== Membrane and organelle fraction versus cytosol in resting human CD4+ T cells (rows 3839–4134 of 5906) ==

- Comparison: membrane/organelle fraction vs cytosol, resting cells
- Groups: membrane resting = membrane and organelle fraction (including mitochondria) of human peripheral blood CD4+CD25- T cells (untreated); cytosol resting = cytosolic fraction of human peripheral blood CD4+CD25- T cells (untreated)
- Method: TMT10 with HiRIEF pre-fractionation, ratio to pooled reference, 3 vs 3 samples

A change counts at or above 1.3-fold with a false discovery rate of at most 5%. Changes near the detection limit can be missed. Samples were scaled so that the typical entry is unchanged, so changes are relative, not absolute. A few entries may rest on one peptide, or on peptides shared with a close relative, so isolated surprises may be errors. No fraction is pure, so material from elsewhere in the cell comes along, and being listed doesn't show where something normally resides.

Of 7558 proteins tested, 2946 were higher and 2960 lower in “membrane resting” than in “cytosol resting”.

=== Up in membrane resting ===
symbol,description,factor,consistent replicates
CHCHD7,Coiled-coil-helix-coiled-coil-helix domain-containing protein 7,2.2-fold,3/3
DDX39B,Spliceosome RNA helicase DDX39B,2.2-fold,3/3
SF3A1,Splicing factor 3A subunit 1,2.2-fold,3/3
CNPY2,Protein canopy homolog 2,2.2-fold,3/3
MARCHF5,E3 ubiquitin-protein ligase MARCHF5,2.2-fold,3/3
SLC39A11,solute carrier family 39 member 11,2.2-fold,3/3
CDKN2AIPNL,CDKN2AIP N-terminal-like protein,2.2-fold,3/3
RAB4A,Ras-related protein Rab-4A,2.2-fold,2/2
RNF145,RING finger protein 145,2.2-fold,3/3
RBBP4,Histone-binding protein RBBP4,2.2-fold,2/2
ERAP1,Endoplasmic reticulum aminopeptidase 1,2.2-fold,3/3
SUGP2,SURP and G-patch domain-containing protein 2,2.2-fold,3/3
HLA-DQA1,"HLA class II histocompatibility antigen, DQ alpha 1 chain",2.2-fold,3/3
WDFY1,WD repeat and FYVE domain-containing protein 1,2.2-fold,3/3
CCNK,Cyclin-K,2.2-fold,3/3
RBM12B,RNA-binding protein 12B,2.2-fold,3/3
SF3A2,Splicing factor 3A subunit 2,2.2-fold,3/3
SATB1,DNA-binding protein SATB1,2.2-fold,3/3
CD28,T-cell-specific surface glycoprotein CD28,2.2-fold,3/3
FLT3LG,Fms-related tyrosine kinase 3 ligand,2.2-fold,3/3
MED25,Mediator of RNA polymerase II transcription subunit 25,2.2-fold,3/3
SNRPF,Small nuclear ribonucleoprotein F,2.2-fold,3/3
JAK1,Tyrosine-protein kinase JAK1,2.2-fold,3/3
MANEA,"Glycoprotein endo-alpha-1,2-mannosidase",2.2-fold,3/3
NUP210,Nuclear pore membrane glycoprotein 210,2.2-fold,3/3
TWSG1,twisted gastrulation BMP signaling modulator 1,2.2-fold,3/3
CDKN2AIP,CDKN2A-interacting protein,2.2-fold,3/3
STX2,Syntaxin-2,2.2-fold,3/3
PNISR,Arginine/serine-rich protein PNISR,2.2-fold,3/3
NMNAT1,Nicotinamide/nicotinic acid mononucleotide adenylyltransferase 1,2.2-fold,3/3
CREBBP,CREB-binding protein,2.2-fold,3/3
CCNT2,Cyclin-T2,2.2-fold,3/3
ACBD3,Golgi resident protein GCP60,2.2-fold,3/3
TFRC,Transferrin receptor protein 1,2.2-fold,3/3
CYB561,cytochrome b561,2.2-fold,2/2
USP3,ubiquitin specific peptidase 3,2.2-fold,3/3
C18orf21,chromosome 18 open reading frame 21,2.2-fold,2/2
ACOT8,Acyl-coenzyme A thioesterase 8,2.2-fold,3/3
ZC3H14,Zinc finger CCCH domain-containing protein 14,2.2-fold,3/3
SART1,U4/U6.U5 tri-snRNP-associated protein 1,2.2-fold,3/3
NCOR1,nuclear receptor corepressor 1,2.2-fold,3/3
CCAR1,Cell division cycle and apoptosis regulator protein 1,2.2-fold,3/3
RIOX1,Ribosomal oxygenase 1,2.2-fold,3/3
SIT1,Signaling threshold-regulating transmembrane adapter 1,2.2-fold,3/3
JKAMP,JNK1/MAPK8-associated membrane protein,2.2-fold,2/2
UTS2,Urotensin-2,2.2-fold,3/3
UTP23,rRNA-processing protein UTP23 homolog,2.2-fold,3/3
AKAP8,A-kinase anchor protein 8,2.2-fold,3/3
RASAL3,RAS protein activator like-3,2.2-fold,3/3
PITPNM2,Membrane-associated phosphatidylinositol transfer protein 2,2.2-fold,3/3
PGS1,"CDP-diacylglycerol--glycerol-3-phosphate 3-phosphatidyltransferase, mitochondrial",2.2-fold,3/3
ARL8A,ADP-ribosylation factor-like protein 8A,2.2-fold,3/3
CAAP1,Caspase activity and apoptosis inhibitor 1,2.2-fold,3/3
GGCX,Vitamin K-dependent gamma-carboxylase,2.2-fold,2/2
PLD2,Phospholipase D2,2.2-fold,3/3
DCUN1D3,DCN1-like protein 3,2.2-fold,2/2
SS18,Protein SSXT,2.2-fold,3/3
SFPQ,"Splicing factor, proline- and glutamine-rich",2.2-fold,3/3
RBBP6,E3 ubiquitin-protein ligase RBBP6,2.2-fold,3/3
ANKLE2,Ankyrin repeat and LEM domain-containing protein 2,2.2-fold,3/3
CD200,CD200 molecule,2.2-fold,3/3
NOP2,28S rRNA (cytosine(4447)-C(5))-methyltransferase,2.2-fold,3/3
TMEM214,Transmembrane protein 214,2.2-fold,3/3
MED16,Mediator of RNA polymerase II transcription subunit 16,2.2-fold,3/3
ACE,Angiotensin-converting enzyme,2.2-fold,3/3
HNRNPH3,Heterogeneous nuclear ribonucleoprotein H3,2.2-fold,3/3
ADAM10,Disintegrin and metalloproteinase domain-containing protein 10,2.2-fold,3/3
TRAT1,T cell receptor associated transmembrane adaptor 1,2.2-fold,3/3
PNN,Pinin,2.2-fold,3/3
PTPRJ,Receptor-type tyrosine-protein phosphatase eta,2.2-fold,3/3
RPUSD4,"Pseudouridylate synthase RPUSD4, mitochondrial",2.2-fold,3/3
IKZF4,IKAROS family zinc finger 4,2.2-fold,3/3
EPHA1,Ephrin type-A receptor 1,2.2-fold,3/3
NR1H2,nuclear receptor subfamily 1 group H member 2,2.2-fold,3/3
LAMTOR3,Ragulator complex protein LAMTOR3,2.2-fold,3/3
TMEM263,Transmembrane protein 263,2.2-fold,3/3
SF3B2,Splicing factor 3B subunit 2,2.2-fold,3/3
MEF2D,Myocyte-specific enhancer factor 2D,2.2-fold,3/3
HDAC1,Histone deacetylase 1,2.2-fold,3/3
RAVER1,"ribonucleoprotein, PTB binding 1",2.2-fold,3/3
SMARCA2,SWI/SNF-related matrix-associated actin-dependent regulator of chromatin subfamily A member 2,2.2-fold,3/3
TAF15,TATA-binding protein-associated factor 2N,2.2-fold,3/3
PYCR2,Pyrroline-5-carboxylate reductase 2,2.1-fold,3/3
SDHAF3,"Succinate dehydrogenase assembly factor 3, mitochondrial",2.1-fold,2/2
NCBP3,Nuclear cap-binding protein subunit 3,2.1-fold,3/3
NIPSNAP3B,Protein NipSnap homolog 3B,2.1-fold,2/2
HNRNPUL2,Heterogeneous nuclear ribonucleoprotein U-like protein 2,2.1-fold,3/3
LAIR1,Leukocyte-associated immunoglobulin-like receptor 1,2.1-fold,3/3
IGFBP4,Insulin-like growth factor-binding protein 4,2.1-fold,2/2
POU2F2,POU class 2 homeobox 2,2.1-fold,2/2
PRR12,Proline-rich protein 12,2.1-fold,3/3
SF3A3,Splicing factor 3A subunit 3,2.1-fold,3/3
SYMPK,Symplekin,2.1-fold,3/3
MRPL27,mitochondrial ribosomal protein L27,2.1-fold,3/3
CFAP46,Cilia- and flagella-associated protein 46,2.1-fold,2/2
RFX5,DNA-binding protein RFX5,2.1-fold,3/3
SF3B1,Splicing factor 3B subunit 1,2.1-fold,3/3
TADA3,Transcriptional adapter 3,2.1-fold,3/3
ITGB6,Integrin beta-6,2.1-fold,3/3
NRDE2,Nuclear exosome regulator NRDE2,2.1-fold,3/3
MS4A1,membrane spanning 4-domains A1,2.1-fold,3/3
MRM3,"rRNA methyltransferase 3, mitochondrial",2.1-fold,3/3
TRAV3,T cell receptor alpha variable 3,2.1-fold,3/3
TC2N,Tandem C2 domains nuclear protein,2.1-fold,3/3
STRBP,Spermatid perinuclear RNA-binding protein,2.1-fold,3/3
TREX1,Three-prime repair exonuclease 1,2.1-fold,3/3
RTN3,Reticulon-3,2.1-fold,3/3
SERPINH1,Serpin H1,2.1-fold,3/3
CHD8,Chromodomain-helicase-DNA-binding protein 8,2.1-fold,3/3
LMTK2,Serine/threonine-protein kinase LMTK2,2.1-fold,3/3
MTX3,Metaxin-3,2.1-fold,3/3
HNRNPA1,Heterogeneous nuclear ribonucleoprotein A1,2.1-fold,3/3
MTG1,mitochondrial ribosome associated GTPase 1,2.1-fold,3/3
LAMTOR2,Ragulator complex protein LAMTOR2,2.1-fold,3/3
TTC7A,Tetratricopeptide repeat protein 7A,2.1-fold,3/3
BOD1L1,Biorientation of chromosomes in cell division protein 1-like 1,2.1-fold,3/3
KHSRP,Far upstream element-binding protein 2,2.1-fold,3/3
NUDT7,nudix hydrolase 7,2.1-fold,2/2
ZNF76,zinc finger protein 76,2.1-fold,3/3
CD53,Leukocyte surface antigen CD53,2.1-fold,3/3
TLR1,Toll-like receptor 1,2.1-fold,3/3
LAMP1,Lysosome-associated membrane glycoprotein 1,2.1-fold,3/3
GPRIN1,G protein-regulated inducer of neurite outgrowth 1,2.1-fold,2/2
ARMC1,Armadillo repeat-containing protein 1,2.1-fold,3/3
GNAI3,Guanine nucleotide-binding protein G(i) subunit alpha-3,2.1-fold,3/3
POGLUT3,Protein O-glucosyltransferase 3,2.1-fold,3/3
ZBTB7A,Zinc finger and BTB domain-containing protein 7A,2.1-fold,3/3
MED21,Mediator of RNA polymerase II transcription subunit 21,2.1-fold,3/3
LLGL2,LLGL scribble cell polarity complex component 2,2.1-fold,3/3
EPHA4,EPH receptor A4,2.1-fold,3/3
DDX23,Probable ATP-dependent RNA helicase DDX23,2.1-fold,3/3
CIR1,Corepressor interacting with RBPJ 1,2.1-fold,3/3
ZC3H6,zinc finger CCCH-type containing 6,2.1-fold,3/3
POFUT2,GDP-fucose protein O-fucosyltransferase 2,2.1-fold,3/3
MBD3,Methyl-CpG-binding domain protein 3,2.1-fold,3/3
ABHD13,Protein ABHD13,2.1-fold,2/2
CNP,"2',3'-cyclic-nucleotide 3'-phosphodiesterase",2.1-fold,3/3
PABPN1,Polyadenylate-binding protein 2,2.1-fold,3/3
RAB43,Ras-related protein Rab-43,2.1-fold,3/3
PKNOX1,PBX/knotted 1 homeobox 1,2.1-fold,3/3
TARDBP,TAR DNA-binding protein 43,2.1-fold,3/3
PAF1,RNA polymerase II-associated factor 1 homolog,2.1-fold,3/3
ALYREF,Aly/REF export factor,2.1-fold,3/3
TST,Thiosulfate sulfurtransferase,2.1-fold,3/3
DPP4,Dipeptidyl peptidase 4,2.1-fold,3/3
AFF1,AF4/FMR2 family member 1,2.1-fold,3/3
SYTL2,Synaptotagmin-like protein 2,2.1-fold,3/3
MLLT1,Protein ENL,2.1-fold,3/3

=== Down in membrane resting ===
symbol,description,factor,consistent replicates
NPC2,NPC intracellular cholesterol transporter 2,2.1-fold,3/3
TXLNG,Gamma-taxilin,2.1-fold,3/3
PPP1R13L,RelA-associated inhibitor,2.1-fold,3/3
AP5Z1,adaptor related protein complex 5 zeta 1 subunit,2.1-fold,3/3
SKIC8,Superkiller complex protein 8,2.1-fold,3/3
CTU1,Cytoplasmic tRNA 2-thiolation protein 1,2.1-fold,3/3
BAG6,Large proline-rich protein BAG6,2.1-fold,3/3
RNF113A,E3 ubiquitin-protein ligase RNF113A,2.1-fold,3/3
DDX3X,"DEAD-box helicase 3, X-linked",2.1-fold,3/3
KIF21B,Kinesin-like protein KIF21B,2.1-fold,3/3
COPS5,COP9 signalosome complex subunit 5,2.1-fold,3/3
UNC13D,Protein unc-13 homolog D,2.1-fold,3/3
COPB1,Coatomer subunit beta,2.1-fold,3/3
AP4E1,AP-4 complex subunit epsilon-1,2.1-fold,3/3
RAD23B,UV excision repair protein RAD23 homolog B,2.1-fold,3/3
GRAP,GRB2-related adapter protein,2.1-fold,3/3
TRAF6,TNF receptor-associated factor 6,2.1-fold,3/3
AGA,N(4)-(beta-N-acetylglucosaminyl)-L-asparaginase,2.1-fold,3/3
RPL9,Large ribosomal subunit protein uL6,2.1-fold,3/3
RPL13,Large ribosomal subunit protein eL13,2.1-fold,3/3
ENSP00000458866.1,,2.1-fold,3/3
TXLNA,Alpha-taxilin,2.1-fold,3/3
ASMTL,Probable bifunctional dTTP/UTP pyrophosphatase/methyltransferase protein,2.1-fold,3/3
SIAH1,E3 ubiquitin-protein ligase SIAH1,2.1-fold,3/3
GTF3A,Transcription factor IIIA,2.1-fold,3/3
UBQLN1,Ubiquilin-1,2.1-fold,3/3
PCMTD2,protein-L-isoaspartate (D-aspartate) O-methyltransferase domain containing 2,2.1-fold,2/2
TDRD7,Tudor domain-containing protein 7,2.1-fold,3/3
FHIP2A,FHF complex subunit HOOK interacting protein 2A,2.1-fold,3/3
SAMSN1,SAM domain-containing protein SAMSN-1,2.1-fold,3/3
NCKIPSD,NCK-interacting protein with SH3 domain,2-fold,3/3
PDAP1,28 kDa heat- and acid-stable phosphoprotein,2-fold,3/3
GMPPA,Mannose-1-phosphate guanylyltransferase regulatory subunit alpha,2-fold,3/3
HABP4,Intracellular hyaluronan-binding protein 4,2-fold,3/3
ARHGEF7,Rho guanine nucleotide exchange factor 7,2-fold,3/3
CUL1,Cullin-1,2-fold,3/3
VPS33A,Vacuolar protein sorting-associated protein 33A,2-fold,3/3
UBL4A,Ubiquitin-like protein 4A,2-fold,3/3
PPP2R1B,Serine/threonine-protein phosphatase 2A 65 kDa regulatory subunit A beta isoform,2-fold,3/3
AAMDC,Mth938 domain-containing protein,2-fold,3/3
MEMO1,Protein MEMO1,2-fold,3/3
CDC16,Cell division cycle protein 16 homolog,2-fold,3/3
PSMA5,Proteasome subunit alpha type-5,2-fold,3/3
FIG4,Polyphosphoinositide phosphatase,2-fold,3/3
HAUS5,HAUS augmin-like complex subunit 5,2-fold,3/3
PPFIA1,Liprin-alpha-1,2-fold,3/3
ARPC5L,Actin-related protein 2/3 complex subunit 5-like protein,2-fold,3/3
RPL18A,Large ribosomal subunit protein eL20,2-fold,3/3
FBXL15,F-box and leucine rich repeat protein 15,2-fold,2/2
MCRIP1,MAPK regulated corepressor interacting protein 1,2-fold,3/3
VPS16,Vacuolar protein sorting-associated protein 16 homolog,2-fold,3/3
APOBEC3F,DNA dC->dU-editing enzyme APOBEC-3F,2-fold,3/3
WASHC4,WASH complex subunit 4,2-fold,3/3
HAGH,"Hydroxyacylglutathione hydrolase, mitochondrial",2-fold,3/3
BLOC1S4,Biogenesis of lysosome-related organelles complex 1 subunit 4,2-fold,3/3
PAAF1,Proteasomal ATPase-associated factor 1,2-fold,3/3
PALLD,"palladin, cytoskeletal associated protein",2-fold,2/2
NPLOC4,Nuclear protein localization protein 4 homolog,2-fold,3/3
DNAL1,Dynein axonemal light chain 1,2-fold,3/3
URI1,Unconventional prefoldin RPB5 interactor 1,2-fold,3/3
NEK1,Serine/threonine-protein kinase Nek1,2-fold,3/3
IFIT2,Interferon-induced protein with tetratricopeptide repeats 2,2-fold,3/3
LUZP1,Leucine zipper protein 1,2-fold,3/3
HAUS3,HAUS augmin-like complex subunit 3,2-fold,3/3
AVEN,Cell death regulator Aven,2-fold,3/3
XYLB,Xylulose kinase,2-fold,2/2
C1orf50,Uncharacterized protein C1orf50,2-fold,3/3
ZC2HC1A,Zinc finger C2HC domain-containing protein 1A,2-fold,3/3
ASCC2,Activating signal cointegrator 1 complex subunit 2,2-fold,3/3
TRANK1,TPR and ankyrin repeat-containing protein 1,2-fold,3/3
PSMD13,26S proteasome non-ATPase regulatory subunit 13,2-fold,3/3
ZSWIM8,zinc finger SWIM-type containing 8,2-fold,3/3
AKAP9,A-kinase anchor protein 9,2-fold,3/3
SMAD4,SMAD family member 4,2-fold,3/3
TP53BP2,Apoptosis-stimulating of p53 protein 2,2-fold,3/3
GIT1,ARF GTPase-activating protein GIT1,2-fold,3/3
PSMD1,26S proteasome non-ATPase regulatory subunit 1,2-fold,3/3
RELB,Transcription factor RelB,2-fold,3/3
KATNB1,Katanin p80 WD40 repeat-containing subunit B1,2-fold,3/3
UBR1,E3 ubiquitin-protein ligase UBR1,2-fold,3/3
ASCC1,Activating signal cointegrator 1 complex subunit 1,2-fold,3/3
PNPLA2,Patatin-like phospholipase domain-containing protein 2,2-fold,3/3
SMYD4,Protein-lysine N-methyltransferase SMYD4,2-fold,3/3
CYFIP1,Cytoplasmic FMR1-interacting protein 1,2-fold,3/3
QDPR,Dihydropteridine reductase,2-fold,3/3
CFL2,Cofilin-2,2-fold,3/3
CEP250,Centrosome-associated protein CEP250,2-fold,3/3
MAP7D1,MAP7 domain-containing protein 1,2-fold,3/3
GANC,Neutral alpha-glucosidase C,2-fold,3/3
ARAP2,"Arf-GAP with Rho-GAP domain, ANK repeat and PH domain-containing protein 2",2-fold,3/3
FAM213B,family with sequence similarity 213 member B,2-fold,3/3
POLE3,DNA polymerase epsilon subunit 3,2-fold,3/3
DOCK5,Dedicator of cytokinesis protein 5,2-fold,3/3
STK26,serine/threonine protein kinase 26,2-fold,3/3
TRAPPC5,Trafficking protein particle complex subunit 5,2-fold,3/3
ALKBH3,Alpha-ketoglutarate-dependent dioxygenase alkB homolog 3,2-fold,3/3
PSMD6,26S proteasome non-ATPase regulatory subunit 6,2-fold,3/3
PSMC1,26S proteasome regulatory subunit 4,2-fold,3/3
NTAQ1,Protein N-terminal glutamine amidohydrolase,2-fold,2/2
ANP32A,Acidic leucine-rich nuclear phosphoprotein 32 family member A,2-fold,3/3
TBC1D9B,TBC1 domain family member 9B,2-fold,3/3
LRRC14,Leucine-rich repeat-containing protein 14,2-fold,3/3
FBXW9,F-box/WD repeat-containing protein 9,2-fold,3/3
ARF5,ADP-ribosylation factor 5,2-fold,3/3
DPP7,Dipeptidyl peptidase 2,2-fold,3/3
VIPAS39,Spermatogenesis-defective protein 39 homolog,2-fold,3/3
EXOC3,Exocyst complex component 3,2-fold,3/3
PSMA1,Proteasome subunit alpha type-1,2-fold,3/3
KLHL22,Kelch-like protein 22,2-fold,3/3
CTSH,cathepsin H,2-fold,3/3
RPL21,Large ribosomal subunit protein eL21,2-fold,3/3
ACTN4,Alpha-actinin-4,2-fold,3/3
GARS1,Glycine--tRNA ligase,2-fold,3/3
TRAPPC2L,Trafficking protein particle complex subunit 2-like protein,2-fold,3/3
DUSP23,Dual specificity protein phosphatase 23,2-fold,3/3
TLN2,Talin-2,2-fold,3/3
EIF5A,Eukaryotic translation initiation factor 5A-1,2-fold,3/3
PNPO,Pyridoxine-5'-phosphate oxidase,2-fold,3/3
RPL11,Large ribosomal subunit protein uL5,2-fold,3/3
ANXA2,Annexin A2,2-fold,3/3
RPL10A,Large ribosomal subunit protein uL1,2-fold,3/3
ZFYVE28,Lateral signaling target protein 2 homolog,2-fold,3/3
HPCAL1,Hippocalcin-like protein 1,2-fold,3/3
RPL7,Large ribosomal subunit protein uL30,2-fold,3/3
CASP3,Caspase-3,2-fold,3/3
FAM65B,family with sequence similarity 65 member B,2-fold,3/3
CHMP2A,Charged multivesicular body protein 2a,2-fold,3/3
KIF13B,Kinesin-like protein KIF13B,2-fold,3/3
AP3S2,AP-3 complex subunit sigma-2,2-fold,3/3
LGALS3,Galectin-3,2-fold,3/3
UBXN6,UBX domain-containing protein 6,2-fold,3/3
N4BP2,NEDD4-binding protein 2,2-fold,3/3
PPP1R37,Protein phosphatase 1 regulatory subunit 37,2-fold,3/3
MPRIP,myosin phosphatase Rho interacting protein,2-fold,3/3
KPNB1,Importin subunit beta-1,2-fold,3/3
PPP2R5B,Serine/threonine-protein phosphatase 2A 56 kDa regulatory subunit beta isoform,2-fold,3/3
CCND2,G1/S-specific cyclin-D2,2-fold,2/2
AP3M1,AP-3 complex subunit mu-1,2-fold,3/3
UFM1,ubiquitin-fold modifier 1,2-fold,3/3
RPL3,Large ribosomal subunit protein uL3,2-fold,3/3
NEMF,Ribosome quality control complex subunit NEMF,2-fold,3/3
HSPB1,Heat shock protein beta-1,2-fold,3/3
ECHDC1,Ethylmalonyl-CoA decarboxylase,2-fold,3/3
EIF3K,eukaryotic translation initiation factor 3 subunit K,2-fold,2/2
RPL13A,Large ribosomal subunit protein uL13,2-fold,3/3
MPRIP,Myosin phosphatase Rho-interacting protein,2-fold,3/3
MTMR10,Myotubularin-related protein 10,2-fold,3/3
RIOK3,RIO kinase 3,2-fold,3/3